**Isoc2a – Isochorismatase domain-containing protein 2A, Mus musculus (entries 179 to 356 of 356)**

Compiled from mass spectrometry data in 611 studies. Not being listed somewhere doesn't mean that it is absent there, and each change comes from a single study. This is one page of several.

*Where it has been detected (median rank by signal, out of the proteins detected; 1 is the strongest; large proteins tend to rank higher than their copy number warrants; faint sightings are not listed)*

* B cells — no. 3300 of 6800 (2 studies, 3200 to 3400)
* neural retina — no. 2900 of 5300 (1 study)
* MutuDC cells — no. 3200 of 6400 (1 study)
* Ba/F3 cells — no. 2600 of 4300 (2 studies, 1400 to 3900)
* Paneth cells — no. 2800 of 4600 (1 study)
* pericytes — no. 2900 of 5000 (1 study)
* primary neurons — no. 4000 of 9200 (1 study)
* J774A.1 cells — no. 3200 of 5900 (1 study)
* marginal zone B cells — no. 3000 of 4900 (1 study)
* splenic marginal zone B cells — no. 3000 of 4900 (1 study)
* activated splenocytes — no. 3000 of 5000 (1 study)
* peritoneal exudate cells — no. 3000 of 4700 (1 study)
* cancer-associated fibroblasts — no. 3200 of 5500 (1 study)
* neural progenitor cells — no. 3400 of 6300 (1 study)
* Paneth cells (Mus musculus with Salmonella enterica) — no. 3000 of 4600 (1 study)
* retinal progenitor cells — no. 3100 of 4700 (1 study)
* B16 cells — no. 3500 of 5600 (1 study)
* NIH-3T3 cells — no. 3800 of 6800 (3 studies, 2700 to 3800)
* mIMCD3 cells — no. 3500 of 5400 (1 study)
* LM3 cells — no. 3700 of 5800 (1 study)
* iKras PDAC cells — no. 3400 of 5100 (1 study)
* RAW264.7 cells — no. 3600 of 5500 (2 studies, 3400 to 3800)
* lymph node T cells — no. 4100 of 7000 (1 study)
* cardiac outflow tract — no. 3900 of 6200 (1 study)
* forearm bone — no. 4000 of 6400 (1 study)
* B16-F10 cells — no. 4400 of 7400 (1 study)
* podocytes — no. 4600 of 7400 (1 study)
* mammary xenograft tumor (Homo sapiens with Mus musculus) — no. 4900 of 8100 (1 study)
* somites — no. 4800 of 7500 (1 study)
* anterior presomitic mesoderm — no. 5000 of 7500 (1 study)
* neuroblastoma tumor — no. 5700 of 8200 (2 studies, 4300 to 7000)

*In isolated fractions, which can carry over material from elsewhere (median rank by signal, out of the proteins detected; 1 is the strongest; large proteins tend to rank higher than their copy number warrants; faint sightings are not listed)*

* kidney, mitochondria — no. 120 of 1600 (1 study)
* bone marrow, membranes — no. 420 of 8500 (1 study)
* kidney tubular epithelial cells, mitochondria — no. 180 of 1400 (1 study)
* brown adipose tissue, mitochondria — no. 200 of 1100 (5 studies, 150 to 620)
* liver, mitochondria — no. 290 of 1900 (6 studies, 130 to 430)
* skeletal muscle, mitochondria — no. 230 of 1000 (1 study)
* heart, mitochondria — no. 250 of 1100 (9 studies, middle half 200 to 300)
* brain, mitochondria — no. 380 of 2400 (3 studies, 220 to 390)
* primary hepatocytes, culture medium — no. 440 of 2900 (1 study)
* kidney, nuclear extract — no. 700 of 7200 (1 study)
* gonadal white adipocytes, culture medium — no. 680 of 6900 (1 study)
* liver, cytoplasm — no. 810 of 6600 (1 study)
* primary hepatocytes, insoluble fraction — no. 470 of 2200 (1 study)
* cerebral cortex, synaptosomes — no. 940 of 8100 (1 study)
* liver, membranes — no. 630 of 3500 (1 study)
* inferior colliculus, synaptosome-enriched P2 fraction — no. 780 of 4700 (1 study)
* brain microvessels, microvascular fragments — no. 1300 of 9100 (1 study)
* hippocampus, synaptosomes — no. 880 of 4000 (4 studies, 480 to 1500)
* gastrocnemius muscle, soluble fraction — no. 1000 of 4300 (1 study)
* heart, membranes — no. 1100 of 4900 (1 study)
* small intestinal epithelial cells, membranes — no. 1200 of 6400 (1 study)
* cortical neuron soma, soma — no. 1200 of 5800 (1 study)
* liver, nuclear extract — no. 1500 of 6500 (1 study)
* mesothelial cells, membranes — no. 1400 of 6000 (1 study)
* embryonic stem cells, nucleus — no. 1200 of 4200 (1 study)
* hippocampus, cytosol — no. 1800 of 7800 (1 study)
* striatum, synaptosomes — no. 2000 of 7800 (1 study)

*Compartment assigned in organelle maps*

* mitochondrion (UniProt gives cytoplasm and nucleus) — liver, E14TG2a cells

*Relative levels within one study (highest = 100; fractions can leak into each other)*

* right ventricle 100, left ventricle 99, right atrium 40, left atrium 32
* kidney 100, liver 61, brain 24
* kidney 100, lung 15, spleen 3, thymus 1
* BV-2 cells 100, microglia 70, cultured microglia 6
* kidney 100, liver 85, brain 25
* liver 100, heart 83, skeletal muscle 38, gonadal adipose tissue 38, down to lung 5
* dorsal spinal cord 100, sciatic nerve 99, dorsal root ganglion 56

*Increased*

* angiotensin II infusion vs saline — aorta segments of adult male Ldlr-/- mice — 2.4× (n=48)
* MYCi361 vs untreated, both activated — primary B cells from mouse lymph nodes — 1.6× (n=3)
* 4 weeks vs 1 week of age — brain of C57BL/6J mice — 3.3× (n=9)
* Zbed6 knockout vs wild type — C2C12 mouse myoblast cells — 1.5×
* 24 h starvation vs untreated — cultured Kras-driven mouse cancer cells (PMXS vector control line) — 1.3× (n=3)
* CYLD-deficient vs wild-type, day 3 of reprogramming — mouse embryonic fibroblasts and early iPSC colonies during reprogramming with Yamanaka factors — 3.2× (n=3)
* day 3 vs day 0 of reprogramming, CYLD-deficient — mouse embryonic fibroblasts and early iPSC colonies during reprogramming with Yamanaka factors — 2.5× (n=3)
* 50 nM rapamycin (40 h) vs DMSO in Elp3 knockout cells — mouse EPP2 pancreatic cancer cells with doxycycline-induced Cas9 — 1.5× (n=5)
* COX10 knockout vs wild type — gastrocnemius muscle of adult male mice — 1.8× (n=3)
* aged (24 months) vs young (2 months) — decellularized extracellular matrix of heart tissue from mice — 1.5× (n=3)
* differentiated enterocyte-like state (Wnt inhibition with IWP-2) vs crypt-like state (Wnt stimulation with CHIR99021) — mini-gut organoids grown from mouse Lgr5+ intestinal stem cells in Matrigel — 3.2× (n=3)
* differentiated (Wnt inhibition, IWP-2) vs crypt-like (Wnt stimulation, CHIR99021) — mini-gut organoids grown in Matrigel from mouse Lgr5+ intestinal stem cells — 3× (n=3)
* 4 weeks vs 1 week of age — kidney of C57BL/6J mice — 8.8× (n=10)
* NPLC0393 vs no NPLC0393, both with CCl4 — liver of male C57BL/6 mice — 1.8× (n=3)
* IMT vs vehicle, both on a chow diet — ultrapure mitochondria isolated from liver of adult male C57BL/6N mice on a chow diet — 1.7× (n=3)
* 4 weeks vs 1 week of age — liver of C57BL/6J mice — 1.9× (n=10)
* p62 T352A knock-in vs p62 wild type, both with hepatocyte Atg7 knockout — cytoplasmic fraction of livers from 3-month-old C57BL/6 mice — 2×
* Mfn2 knockout vs control, at 8 weeks — YFP-high sorted Purkinje neurons of mice — 2.6× (n=3)
* 14-week-old vs 4-week-old females — sciatic nerve of C57BL/6J mice — 1.5× (n=3)
* early pachytene vs zygotene spermatocytes — sorted male germ cells from mouse testis — 1.9× (n=3)
* 4 weeks vs 1 week of age — spleen of C57BL/6J mice — 1.8× (n=10)

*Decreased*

* high-fat diet vs regular chow diet, 6 months — aorta of Ldlr-deficient mice — 1.6× (n=4)
* activated vs naive — primary B cells from mouse lymph nodes — 1.6× (n=3)
* LPS and IL-4 (24 h) vs naive — CD19+ B cells sorted from lymph nodes of adult C57BL/6 mice — 2.4× (n=3)
* TLR9 ligand added vs none, in wild-type B cells stimulated with anti-IgM and anti-CD40 — splenic CD23+ B cells from mice, purified and stimulated in vitro — 1.4× (n=4)
* Compound 27 Elovl1 inhibitor (7 days) vs vehicle — membrane fraction of bone marrow cells from INR leukemic mice co-cultured with bone marrow endothelial cells — 1.7× (n=3)
* cold (6 °C) for 3 days vs thermoneutrality (30 °C) — crude mitochondrial fraction from brown adipose tissue of adult mice — 1.6× (n=3)
* cold (6 °C) for 7 days vs thermoneutrality (30 °C) — crude mitochondrial fraction from brown adipose tissue of adult mice — 2.4× (n=3)
* high-fat diet vs normal chow diet — interscapular brown adipose tissue of mice — 1.4× (n=4)
* Acly shRNA knockdown vs control — mouse C3H10T1/2 cells — 7.9× (n=3)
* CD3/CD28 stimulation for 48 h vs not stimulated, Foxk1 knockout — CD8+ T cells from wild-type mice — 2.1× (n=4)
* neonatal vs normal-hearing adult — cochleae of male BALB/c mice vs cochleae of adult male BALB/c mice — 1.9× (n=3)
* epithelial Dhps deletion vs floxed control, both infected with Citrobacter rodentium — isolated colonic epithelial cells of mice — 2.4× (n=3)
* wild-type C. rodentium-attached cells (6 dpi) vs uninfected — EpCAM+ colonic epithelial cells sorted from distal colon of C57BL/6 mice — 1.4× (n=3)
* CRM12 C. rodentium-attached cells (6 dpi) vs uninfected — EpCAM+ colonic epithelial cells sorted from distal colon of C57BL/6 mice — 1.4× (n=3)
* Usp30 knockout vs wild type, IL-2 maintained — in vitro activated cytotoxic T lymphocytes from mouse, maintained in IL-2 — 6.1× (n=4)
* Usp30 knockout vs wild type, both restimulated with anti-CD3 for 4.5 h — in vitro activated cytotoxic T lymphocytes from mouse, maintained in IL-2 — 4.8× (n=4)
* Usp30 knockout vs wild type, both restimulated with anti-CD3 for 4.5 h plus cycloheximide — in vitro activated cytotoxic T lymphocytes from mouse, maintained in IL-2 — 6.6× (n=4)
* Hpb infection (day 14) vs naive, in mast cell ST2 cKO mice — duodenum of adult MCPT5Cre x ST2f/f mast cell ST2 conditional knockout mice — 2.3× (n=4)
* 24 h of epiblast-like cell induction vs untreated — mouse embryonic stem cells (E14TG2a) differentiated towards epiblast-like cells — 1.6× (n=4)
* 48 h of epiblast-like cell induction vs untreated — mouse embryonic stem cells (E14TG2a) differentiated towards epiblast-like cells — 3.8× (n=4)
* 72 h of epiblast-like cell induction vs untreated — mouse embryonic stem cells (E14TG2a) differentiated towards epiblast-like cells — 8.5× (n=4)
* serum/LIF steady state vs 2iL ground state — mouse E14Tg2a embryonic stem cells — 2.5× (n=3)
* 2iL to serum/LIF for 1 day vs 2iL — mouse E14Tg2a embryonic stem cells — 1.7× (n=3)
* 2iL to serum/LIF for 3 days vs 2iL — mouse E14Tg2a embryonic stem cells — 2.5× (n=3)
* CHIR99021 only (PD0325901 withdrawn) for 1 day vs 2iL — mouse E14Tg2a embryonic stem cells — 1.6× (n=3)
* XO vs XX wild type — female 1.8 XX mouse embryonic stem cells — 2× (n=6)
* Klhl13 and Dusp9 heterozygous deletion vs XX wild type — female 1.8 XX mouse embryonic stem cells — 1.9× (n=6)
* 8 weeks high-fat diet vs 8 weeks regular chow — epididymal visceral white adipose tissue of mice — 3.5× (n=5)
* 4 weeks high-fat diet then 4 weeks chow vs 8 weeks regular chow — epididymal visceral white adipose tissue of mice — 4× (n=5)
* 72 h vs 0 h — mouse embryonic stem cell-derived gastruloids — quantified only in 0 h (n=3)
* 96 h vs 0 h — mouse embryonic stem cell-derived gastruloids — quantified only in 0 h (n=3)
* 120 h vs 0 h — mouse embryonic stem cell-derived gastruloids — 2.3× (n=3)
* Bud23 knockout (Mck-Cre) vs Cre-negative littermate control — hearts of 26-day-old Bud23 fl/fl mice — 3× (n=3)
* Mterf4 knockout vs control — Percoll-purified mitochondria from hearts of mice — 1.7× (n=4)
* Barth syndrome model vs wild type, both given solvent — heart tissue of mice — 4.6× (n=3)
* AAV wild-type Rbm20 vs PBS, in wild-type mice — hearts of mice — 1.8× (n=4)
* Rbm20-R636Q homozygous (DCM) vs wild type, both given PBS — hearts of mice — 1.8× (n=4)
* Rbm20 P635L knock-in vs wild type — NP-40 soluble fraction of left ventricles of 14-17 week old mice — 1.6× (n=6)
* Rbm20 R636Q knock-in vs wild type — NP-40 soluble fraction of left ventricles of 14-17 week old mice — 1.6× (n=6)
* LPS (6 h) vs untreated — immortalized mouse macrophages (wild type) — 2.2× (n=3)
* LPS (24 h) vs untreated — immortalized mouse macrophages (wild type) — 1.8× (n=3)
* LPS (24 h) vs untreated, in MARCKS knockout cells — immortalized mouse macrophages with CRISPR MARCKS knockout — 1.6× (n=3)
* high-fat diet-induced obesity vs chow-fed control — inguinal white adipose tissue of adult male C57BL/6J mice — 2.7× (n=5)
* wild-type Citrobacter rodentium infection vs uninfected — intestinal epithelial cells isolated from the colon of mice — 1.5× (n=2)
* unilateral ureteral obstruction vs sham operation — kidney of adult mice — 5.7× (n=5)
* sepsis-associated acute kidney injury vs sepsis without kidney injury, both 24 h after LPS — kidney of adult male C57BL/6 mice — 1.5× (n=6)
* liver-specific Uox knockout vs control — kidney of mice with hepatocyte-specific Uox deletion and control mice — 1.8× (n=6)
* polypharmacy vs control, old males — left ventricle of old male C57BL/6JArc mice — 1.5× (n=7)
* DEN-induced tumor vs nontumor tissue of DEN-treated mice — mitochondria isolated from liver of adult C3H/HeJ mice — 1.5× (n=9)
* Apc/Smad4 intestinal cancer cachexia vs wild-type littermates, females — liver of C57BL/6N-background mice — 1.6× (n=2)
* Apc/Smad4 intestinal cancer cachexia vs wild-type littermates, males — liver of C57BL/6N-background mice — 1.5× (n=2)
* SEKI melanoma xenograft cachexia vs tumour-free controls, females — liver of BALB/c nude mice — 1.4× (n=2)
* MC38 liver metastases vs intact liver — decellularized and ECM-enriched liver of C57BL/6 mice — 3.5× (n=4)
* CCl4 vs olive oil control — liver of male C57BL/6 mice — 1.7× (n=3)
* NRF1 knockout vs control — liver of adult C57BL/6 mice — 2× (n=12)
* hepatocyte Tsc1 knockout with RagA GTP vs wild type — livers of adult female mice after 24 h fasting — 1.9× (n=4)
* hepatocyte-specific Atg7 knockout vs control — cytoplasmic fraction of livers from 3-month-old C57BL/6 mice — 2×
* old (24 months) vs young (3 months) — whole lung of C57BL/6 mice — quantified only in young (n=4)
* IL-4 and IL-33 vs untreated — cultured primary mouse mast cells — 1.7× (n=4)
* monocytic MDSC vs TAM — purified monocytic myeloid-derived suppressor cells differentiated ex vivo from bone marrow of C57BL/6 mice vs ex vivo differentiated bone marrow-derived myeloid cells of C57BL/6 mice cultured in B16F0-MCSF conditioned medium — 18× (n=3)
* 24 h activation with anti-CD3/CD28 vs resting, young mice — naive CD4+ T cells purified from spleens of mice — 1.5× (n=3)
* cycloheximide vs control — mouse NIH/3T3 fibroblasts — 1.8× (n=4)
* Pkp2 conditional knockout vs control — right ventricle of mice — 1.5× (n=5)
* high-fat diet, L-NAME and chronic hypoxia vs standard chow diet — right ventricle of adult mice — 1.6× (n=4)
* zygotene vs leptotene spermatocytes — sorted male germ cells from mouse testis — 1.9× (n=3)
* activated (CD11a-positive) vs control (CD11a-negative) CD4+ T cells, in wild-type mice — flow-sorted splenic CD4+ T cells from Plasmodium chabaudi-infected mice at day 6 of infection — 2.7× (n=3)
* activated (CD11a-positive) vs control (CD11a-negative) CD4+ T cells, in P2rx7 knockout mice — flow-sorted splenic CD4+ T cells from Plasmodium chabaudi-infected mice at day 6 of infection — 2.7× (n=3)

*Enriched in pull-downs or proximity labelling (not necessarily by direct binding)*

* PROX1 pull-down vs IgG control, with benzonase — benzonase-treated chromatin immunoprecipitates from formaldehyde-crosslinked liver of C57BL/6N mice — 3.3× (n=4)
* BMAL1 pull-down vs IgG control, with benzonase — benzonase-treated chromatin immunoprecipitates from formaldehyde-crosslinked liver of C57BL/6N mice — 6.2× (n=4)

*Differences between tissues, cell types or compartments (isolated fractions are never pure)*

* pericentric heterochromatin vs whole nuclei, brain — Mus musculus brain — quantified only in brain nuclei (n=3)
* brain capillary fraction vs whole brain lysate — Mus musculus — 2.3× higher (n=4)
* isolated brain endothelial cells vs full brain tissue — Mus musculus — 1.7× higher (n=4)
* cerebellum vs hippocampus, males — Mus musculus synaptic membranes — 2.4× higher (n=4)
* GFP-positive interneurons vs GFP-negative cells, both sham — Mus musculus — 1.8× lower (n=6)
* distal vs proximal colon epithelium — Mus musculus — 1.8× lower (n=4)
* dorsal spinal cord vs dorsal root ganglia — Mus musculus — 1.7× higher (n=6)
* heart vs skeletal muscle mitochondria, fed — Mus musculus mitochondria — 2.2× higher (n=5)
* kidney vs brain — Mus musculus — 4.1× higher (n=2)
* kidney vs brain — Mus musculus — 3.9× higher (n=2)
* kidney vs liver, ZT4 — Mus musculus nuclear extract — 2.9× higher (n=3)
* kidney vs liver, ZT7 — Mus musculus nuclear extract — 2.8× higher (n=3)
* kidney vs liver, ZT10 — Mus musculus nuclear extract — 2.4× higher (n=3)
* left atrium vs left ventricle — heart tissue of mice — 2.8× lower (n=3)
* liver vs brain — Mus musculus — 2.5× higher (n=2)
* pericentric heterochromatin vs whole nuclei, liver — Mus musculus liver — quantified only in liver nuclei (n=3)
* liver vs brain — Mus musculus — 3.4× higher (n=2)
* lung vs kidney — Mus musculus — 7.4× lower (n=3)
* lung vs liver, ZT10 — Mus musculus nuclear extract — 7.5× lower (n=3)
* pDC vs cDC2 — Mus musculus — 2.8× higher (n=4)
* right atrium vs right ventricle — heart tissue of mice — 2.5× lower (n=3)
* thymus vs spleen — Mus musculus — 2.6× lower (n=3)